## drg2 – Developmentally-regulated GTP-binding protein 2 in Danio rerio

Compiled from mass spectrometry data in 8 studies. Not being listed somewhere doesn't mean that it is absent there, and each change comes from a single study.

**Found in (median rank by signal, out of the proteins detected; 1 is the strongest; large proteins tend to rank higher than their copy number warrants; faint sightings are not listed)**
- embryo [#880 of 3800 (1 study)]
- PAC2 cells [#1500 of 6400 (1 study)]
- liver [#1700 of 5200 (1 study)]
- atrium [#2000 of 5300 (1 study)]
- ventricle [#2000 of 5000 (1 study)]
- sperm [#2100 of 4700 (1 study)]
- larval trunk [#2400 of 5700 (1 study)]
- larva [#3300 of 6000 (1 study)]

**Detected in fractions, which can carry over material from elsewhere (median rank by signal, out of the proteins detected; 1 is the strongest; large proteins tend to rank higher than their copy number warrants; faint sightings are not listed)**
- lens, cortex [#230 of 1600 (1 study)]
- lens, nucleus [#260 of 1500 (1 study)]